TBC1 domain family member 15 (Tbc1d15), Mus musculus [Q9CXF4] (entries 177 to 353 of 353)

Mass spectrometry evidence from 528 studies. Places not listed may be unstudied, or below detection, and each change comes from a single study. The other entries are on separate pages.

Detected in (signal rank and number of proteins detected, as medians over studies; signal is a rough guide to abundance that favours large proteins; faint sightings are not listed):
- stomach; #2800 of 7700 (3 studies, 1100 to 4000)
- sciatic nerve; #2400 of 5500 (6 studies, 1300 to 3000)
- calvarial osteoblasts; #2200 of 4800 (1 study)
- sperm; #2200 of 4600 (2 studies)
- kidney glomerulus; #3000 of 8800 (1 study)
- MIN6 cells; #2400 of 5600 (2 studies, 1100 to 3700)
- intestinal organoids; #2400 of 5300 (2 studies)
- kidney; #2700 of 6700 (10 studies, middle half 2500 to 3000)
- microglia; #2500 of 6100 (8 studies, middle half 1800 to 2900)
- gastric epithelial cells; #2200 of 4400 (1 study)
- pancreatic cancer organoids; #2400 of 5100 (1 study)
- cecum; #2100 of 4200 (1 study)
- muscle stem cells; #2500 of 5900 (2 studies, 1900 to 3200)
- colon epithelium (Mus musculus with Citrobacter rodentium); #2700 of 6300 (1 study)
- cortex; #2800 of 6700 (1 study)
- activated splenocytes; #2400 of 5000 (1 study)
- cortical cultures (Mus musculus with Human alphaherpesvirus 1); #2200 of 4100 (1 study)
- Th17 cells; #2300 of 4600 (2 studies, 1600 to 3000)
- Hepa 1-6 cells; #2700 of 6100 (2 studies, 2300 to 3100)
- brown adipose tissue; #2700 of 6000 (3 studies, 2000 to 4000)
- tibialis anterior muscle; #1900 of 3000 (1 study)
- mast cells; #2800 of 6600 (1 study)
- cerebral cortex; #2900 of 6600 (7 studies, 1700 to 4700)
- thoracic aorta; #3100 of 7900 (1 study)
- brain; #2700 of 6000 (24 studies, middle half 2600 to 3300)
- muscle; #2100 of 3500 (1 study)
- fetal liver HSPCs; #2200 of 3800 (1 study)
- cortical cultures; #2400 of 4200 (1 study)
- spinal cord; #2600 of 5300 (2 studies, 2000 to 3200)
- epididymal white adipose tissue; #2900 of 6200 (3 studies, 2300 to 3000)
- proximal colon; #2800 of 5900 (1 study)
- forearm bone; #3000 of 6400 (1 study)
- retina; #3000 of 6500 (2 studies, 2800 to 3200)
- thalamus; #3500 of 8800 (1 study)
- marginal zone B cells; #2700 of 4900 (1 study)
- splenic marginal zone B cells; #2700 of 4900 (1 study)
- ileum; #3000 of 6100 (1 study)
- femur; #3100 of 6200 (1 study)
- pelvis; #3000 of 6100 (1 study)
- astrocytes; #3200 of 6800 (2 studies, 2600 to 3800)
- hippocampus; #2800 of 5000 (20 studies, middle half 2200 to 3300)
- small intestine; #3000 of 6000 (2 studies, 2900 to 3100)
- heart left ventricle; #2800 of 5100 (2 studies, 2700 to 2800)
- C2C12 myotubes; #2400 of 3800 (3 studies, 2200 to 4000)
- intestinal epithelial cells; #3300 of 7300 (1 study)
- left atrium; #2800 of 5300 (2 studies, 2200 to 3500)
- right atrium; #2900 of 5500 (2 studies, 2400 to 3400)
- cortical neurons; #2900 of 5500 (3 studies, 2800 to 5100)
- cerebellum; #3100 of 6000 (7 studies, 2000 to 3900)
- dorsal root ganglion; #3700 of 8800 (2 studies, 3300 to 4100)
- corpus callosum; #2800 of 5100 (2 studies, 2600 to 3100)
- striatum; #3100 of 6100 (6 studies, 2600 to 4600)
- adipose tissue; #3200 of 6500 (1 study)
- left ventricle; #2800 of 4900 (2 studies, 2300 to 3300)
- kidney medullary cells; #2600 of 4200 (1 study)
- subcutaneous white adipose tissue; #3200 of 6100 (3 studies, 2000 to 4000)
- calvaria; #2800 of 4600 (1 study)
- reprogrammed hepatocytes; #2600 of 3800 (1 study)
- glomerular endothelial cells; #2600 of 4000 (1 study)
- heart; #2900 of 4700 (6 studies, 1300 to 3300)
- glomerulus; #3600 of 7400 (2 studies, 3300 to 3900)
- distal colon; #3200 of 6000 (1 study)
- cortical neurons (Mus musculus with West Nile virus); #2900 of 4800 (1 study)
- lung tumor; #3000 of 5000 (2 studies, 2200 to 3700)
- peritoneal mast cells; #2900 of 4700 (1 study)
- forebrain excitatory neurons; #2900 of 4700 (1 study)
- brain endothelial cells; #3400 of 6400 (2 studies, 2900 to 4000)
- pancreatic epithelial cells; #3200 of 5400 (1 study)
- midbrain; #3100 of 5100 (1 study)
- liver-recruited macrophages; #2900 of 4600 (1 study)
- cardiomyocytes; #3300 of 5800 (2 studies, 2900 to 3700)
- small intestine epithelium; #3000 of 4900 (1 study)
- prefrontal cortex; #3500 of 6200 (3 studies, 1800 to 4200)
- hippocampal neurons; #3800 of 7300 (2 studies, 2900 to 4600)
- soleus muscle; #3100 of 4800 (1 study)
- aorta; #3000 of 4600 (2 studies, 2700 to 3300)
- forebrain; #3900 of 7600 (1 study)
- embryonic cerebral cortex; #3500 of 6200 (2 studies, 2800 to 4200)
- hypothalamus; #3900 of 7100 (2 studies, 3300 to 4400)
- nucleus accumbens; #3400 of 5400 (1 study)
- kidney tubules; #3500 of 5600 (1 study)
- gonadal adipose tissue; #3800 of 6400 (1 study)
- large intestine; #4100 of 7300 (1 study)

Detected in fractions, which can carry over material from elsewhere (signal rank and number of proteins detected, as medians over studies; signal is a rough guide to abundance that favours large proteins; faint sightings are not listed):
- hepatic stellate cells, cytosol; #490 of 3100 (1 study)
- E0771 LM2 cells, plasma membrane; #510 of 3300 (1 study)
- primary myoblasts, cytoplasm; #620 of 3800 (1 study)
- mesothelial cells, cytosol; #890 of 4200 (1 study)
- bone marrow, cytoplasm; #1200 of 7300 (1 study)
- hippocampus, cytosol; #1200 of 7800 (1 study)
- C2C12 cells, cytoplasm; #1200 of 6900 (1 study)
- cancer-associated fibroblasts, culture medium; #890 of 3400 (1 study)
- cerebral cortex, cytosol; #1400 of 8200 (1 study)
- liver, extracellular matrix; #820 of 2800 (1 study)
- stem cells, chromatin; #1100 of 4600 (1 study)
- brain endothelial cells, extracellular vesicles; #1100 of 4900 (1 study)
- MH-S cells, extracellular vesicles; #1100 of 4300 (1 study)
- bone marrow, membranes; #1900 of 8900 (1 study)
- hippocampus, synaptosomes; #2300 of 8100 (1 study)
- cerebral cortex, synaptosomes; #2300 of 8100 (1 study)

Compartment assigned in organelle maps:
- cytosol; E14TG2a cells
- cytoplasm; liver

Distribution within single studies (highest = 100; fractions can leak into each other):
- 2-cell embryo 100, 4-cell embryo 93, 8-cell embryo 82, 1-cell embryo 66, down to germinal vesicle oocytes 5
- thymus 100, spleen 76, lung 40
- 4-cell embryo 100, late 2-cell embryo 91, 8-cell embryo 79, late 1-cell embryo 78, down to blastocyst 24
- cultured microglia 100, BV-2 cells 57, microglia 15
- heart 100, spleen 60, bone marrow 57, small intestine 53, down to kidney 27
- fractions of neural stem cells: cytosol 100, whole 73, nucleus 20
- fractions of 4T1 cells: large extracellular vesicles 100, blebbisomes 91, small extracellular vesicles 74, 2800 g pellet 55, down to motile vesicles 35

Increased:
- LPS + IL-4 stimulation vs naive — primary B cells from mouse lymph nodes, activated in culture — 1.7-fold (n=3)
- ZNG1 mutant vs wild type, both with Beng50 — cultured mouse cells with mutant ZNG1 vs cultured mouse cells with wild-type ZNG1 — 1.5-fold (n=4)
- hypoxia (10% O2) 24 h vs normoxia — mouse HL-1 cardiomyocyte cells — 1.7-fold (n=3)
- sepsis-associated acute kidney injury vs sepsis without kidney injury, both 24 h after LPS — kidney of adult male C57BL/6 mice — 1.5-fold (n=6)
- ischemia-reperfusion injury vs sham, both on control diet — kidney of male mice — 1.6-fold (n=3)
- SEKI melanoma xenograft cachexia vs tumour-free controls, females — liver of BALB/c nude mice — 1.3-fold (n=2)
- liver-specific Lonp1 knockout vs wild type — liver of mice — 1.7-fold (n=3)
- hepatocyte-specific Atg7 knockout vs control — cytoplasmic fraction of livers from 3-month-old C57BL/6 mice — 2.9-fold
- hepatocyte Atg7 knockout with p62 S351A vs control — cytoplasmic fraction of livers from 3-month-old C57BL/6 mice — 2-fold
- hepatocyte Atg7 knockout with p62 T352A vs control — cytoplasmic fraction of livers from 3-month-old C57BL/6 mice — 1.5-fold
- osmotic stress (sucrose 450 mosm/L, 24 h) vs control medium, both mock transfected — mouse embryonic fibroblast (MEF) cells — 1.5-fold (n=5)
- osmotic stress (sucrose 450 mosm/L, 24 h) vs control medium, both Bpgm knockdown — mouse embryonic fibroblast (MEF) cells — 2-fold (n=5)
- Mettl9 knockout vs wild type — neural stem cells differentiated in culture from mouse E14 embryonic stem cells — 1.5-fold (n=3)
- postnatal day 5 vs day 2 — oocytes isolated from mouse ovaries — 3.2-fold (n=6)
- beta-cell Vps41 knockout vs floxed control — pancreatic islets of female mice — 1.8-fold (n=3)
- 24 h 2D culture of primary hepatocytes vs whole liver — primary hepatocytes isolated from liver of adult male C57BL/6NTac mice and 2D-cultured vs liver of adult male C57BL/6NTac mice — 2.3-fold (n=8)
- early pachytene vs zygotene spermatocytes — sorted male germ cells from mouse testis — 1.5-fold (n=3)

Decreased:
- FOXO inhibitor vs none, both under mTOR inhibitor for 5 days — single pre-implantation mouse embryos — 1.5-fold (n=4)
- FOXO inhibitor vs none, both with L-carnitine under mTOR inhibitor for 2 days — single pre-implantation mouse embryos — 1.8-fold (n=4)
- FOXO inhibitor vs none, both with L-carnitine under mTOR inhibitor for 5 days — single pre-implantation mouse embryos — 1.8-fold (n=5)
- wild-type C. rodentium-attached cells (6 dpi) vs uninfected — EpCAM+ colonic epithelial cells sorted from distal colon of C57BL/6 mice — 1.6-fold (n=3)
- CRM12 C. rodentium-attached cells (6 dpi) vs uninfected — EpCAM+ colonic epithelial cells sorted from distal colon of C57BL/6 mice — 1.6-fold (n=3)
- cycloheximide (12 h) vs untreated (12 h) — cultured early preimplantation embryos of mice — 1.9-fold (n=2)
- p62 T352A knock-in vs p62 wild type, both with hepatocyte Atg7 knockout — cytoplasmic fraction of livers from 3-month-old C57BL/6 mice — 1.9-fold
- tirapazamine-resistant subline (kept in 5 µM tirapazamine) vs parental line — mouse MH22a hepatoma cells — 1.3-fold (n=3)
- 4F mini-oocytes (day 21) vs in vivo fully grown oocytes — oocyte-like cells (mini-oocytes) induced in culture from mouse embryonic stem cells vs fully grown oocytes collected from ovaries of mice — 1.5-fold (n=3)
- valinomycin vs vehicle — mouse NIH-3T3 fibroblasts — 2.5-fold (n=3)
- postnatal day 15 vs day 10 — oocytes isolated from mouse ovaries — 1.9-fold (n=6)

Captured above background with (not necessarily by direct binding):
- CD5-OST pull-down vs wild-type control pull-down, not stimulated — Strep-Tactin pull-downs from short-term expanded primary CD4+ T cells of mice — 11-fold (n=3)
- CD5-OST pull-down vs wild-type control pull-down, pervanadate for 300 s — Strep-Tactin pull-downs from short-term expanded primary CD4+ T cells of mice — 71-fold (n=3)
- EGFP-Fis1 pull-down vs EGFP-OMP25 pull-down — anti-GFP pull-downs from mouse fibroblasts expressing EGFP-tagged bait — 11-fold (n=3)
- Avi-PLEKHS1 pull-down vs untagged control pull-down, Pten wild type — streptavidin pull-downs from prostate of mice — 2.1-fold (n=2)
- Anxa1-Cre APEX2 pull-down vs Cre-negative control, Lrrk2 G2019S vehicle — streptavidin pull-downs of APEX2-biotinylated proteins from the striatum of adult mice with Anxa1-Cre-targeted dopamine axons — quantified only in G2019S vehicle (n=3)
- Anxa1-Cre APEX2 pull-down vs Cre-negative control, Lrrk2 G2019S vehicle — streptavidin pull-downs of APEX2-biotinylated proteins from the substantia nigra pars compacta of adult mice with Anxa1-Cre-targeted dopamine neurons — 35-fold (n=3)

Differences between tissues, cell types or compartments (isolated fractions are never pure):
- MoVes vs small EVs — extracellular vesicles from mouse 4T1 breast cancer cells — 1.9-fold lower (n=3)
- MoVes vs large EVs — extracellular vesicles from mouse 4T1 breast cancer cells — 3.3-fold lower (n=3)
- BFP-positive vs reporter-negative cells — FACS-sorted cells from mouse embryonic stem cell-derived gastruloids — 1.6-fold higher (n=3)
- kidney vs brain — Mus musculus — 1.4-fold lower (n=2)
- kidney vs liver, ZT7 — Mus musculus nuclear extract — 2.4-fold lower (n=3)
- Lgr5-high cells vs Lgr5-low cells — Mus musculus — 1.6-fold lower (n=12)
- nucleus vs whole cell input — mouse neural stem cells — 3.5-fold lower (n=4)
- nucleus vs cytosol — mouse neural stem cells — 5-fold lower (n=4)

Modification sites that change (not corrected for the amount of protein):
- S201 phosphorylation (Q9CXF4): 72 h of epiblast-like cell induction vs untreated — mouse embryonic stem cells (E14TG2a) differentiated towards epiblast-like cells — 5.6-fold higher (n=4)
- S201+S203 phosphorylation (Q9CXF4): TrkC D240A;D242A knock-in vs wild type — cortex of 4-6 week-old mice — 1.4-fold higher (n=4)
- S201+S203 phosphorylation (Q9CXF4): TrkC D240A;D242A knock-in vs wild type — hippocampus of 4-week-old mice — 1.5-fold higher (n=4)
- S203 phosphorylation (Q9CXF4): insulin (100 nM, 10 min) vs no insulin, in control cells — mouse 3T3-L1 adipocytes differentiated in culture — 5.1-fold lower (n=6)
- S203 phosphorylation (Q9CXF4): insulin (100 nM, 10 min) vs no insulin, in dexamethasone-treated cells — mouse 3T3-L1 adipocytes differentiated in culture — 2.4-fold lower (n=4)
- S203 phosphorylation (Q9CXF4): ruxolitinib and EPO vs EPO alone, wild-type JAK2 — mouse Ba/F3 pro-B cells expressing JAK2 — 4.5-fold higher (n=4)
- S203 phosphorylation (UID54977): 0.1 Gy X-rays vs unirradiated, 0.5 h after irradiation — mouse IB10 embryonic stem cells — 2-fold higher (n=6)
- S205 phosphorylation (Q9CXF4): BCNU and auranofin (2 h) vs untreated, both without insulin — 3T3-L1 adipocytes differentiated in culture from fibroblasts — 1.7-fold higher (n=4)
- S257 phosphorylation (Q9CXF4): HBSS starvation (1 h) vs fed DMEM, in ULK1-re-expressing cells — ULK1/ULK2 double knockout mouse embryonic fibroblasts — 1.7-fold lower (n=5)
- S655 phosphorylation (Q9CXF4): dexamethasone vs untreated, both insulin-stimulated — mouse 3T3-L1 adipocytes differentiated in culture — 1.6-fold lower (n=4)
- S662 phosphorylation (Q9CXF4): insulin stimulation vs no insulin, both untreated — 3T3-L1 adipocytes differentiated in culture from fibroblasts — 5.2-fold higher (n=4)
- S662 phosphorylation (Q9CXF4): insulin (100 nM, 10 min) vs no insulin, in control cells — mouse 3T3-L1 adipocytes differentiated in culture — 6.8-fold higher (n=6)
- S662 phosphorylation (Q9CXF4): insulin (100 nM, 10 min) vs no insulin, in TNF-treated cells — mouse 3T3-L1 adipocytes differentiated in culture — 3.6-fold higher (n=4)
- S662 phosphorylation (Q9CXF4): insulin (100 nM, 10 min) vs no insulin, in MPQ-treated cells — mouse 3T3-L1 adipocytes differentiated in culture — 6.8-fold higher (n=4)
- S662 phosphorylation (Q9CXF4): chronic insulin vs untreated, both insulin-stimulated — mouse 3T3-L1 adipocytes differentiated in culture — 5.4-fold lower (n=4)
- S662 phosphorylation (Q9CXF4): JAK2 V617F vs wild-type JAK2, both untreated — mouse Ba/F3 pro-B cells expressing JAK2 — 2.2-fold higher (n=4)
- S662 phosphorylation (Q9CXF4): EPO vs untreated, wild-type JAK2 — mouse Ba/F3 pro-B cells expressing JAK2 — 2.2-fold higher (n=4)
- S662 phosphorylation (Q9CXF4): ruxolitinib and EPO vs EPO alone, wild-type JAK2 — mouse Ba/F3 pro-B cells expressing JAK2 — 2.5-fold lower (n=4)
- S662 phosphorylation (Q9CXF4): quizartinib (24 h) vs untreated — mouse Ba/F3 cells expressing FLT3-ITD with the insertion in the juxtamembrane domain — 2.3-fold lower (n=4)
- S662 phosphorylation (Q9CXF4): HBSS starvation (1 h) vs fed DMEM, in ULK1-re-expressing cells — ULK1/ULK2 double knockout mouse embryonic fibroblasts — 1.5-fold lower (n=5)
- S662 phosphorylation (Q9CXF4): 30 min of epiblast-like cell induction vs untreated — mouse embryonic stem cells (E14TG2a) differentiated towards epiblast-like cells — 2.8-fold higher (n=4)
- S662 phosphorylation (Q9CXF4): 1 h of epiblast-like cell induction vs untreated — mouse embryonic stem cells (E14TG2a) differentiated towards epiblast-like cells — 2.5-fold higher (n=4)
- S662 phosphorylation (Q9CXF4): etoposide (0.5 µM, 4 h) vs untreated — mouse embryonic stem cells grown in SILAC medium — 2.1-fold lower (n=2)
- S662 phosphorylation (Q9CXF4): 1-NM-PP1 vs DMSO pretreatment, both with 4OHT induction — Erk1-knockout, Erk2-null mouse embryonic stem cells expressing analogue-sensitive Erk2 Q103A and inducible cRAF-ErT2 — 2-fold lower (n=3)
- S662 phosphorylation (Q9CXF4): 32 °C vs 37 °C, both in 350 mOsm/l medium — quiescent primary lung fibroblasts from mice, grown to confluence in culture — 1.8-fold lower (n=2)
- S662 phosphorylation (Q9CXF4): day 3 vs day 1 after plating, wild-type Erk1 — mouse NIH3T3 cell clones stably expressing human Erk1 — 2-fold lower (n=3)
- S8 phosphorylation (Q9CXF4): human ULK1 re-expression vs vector control, both starved in HBSS — ULK1/ULK2 double knockout mouse embryonic fibroblasts — 4-fold higher (n=5)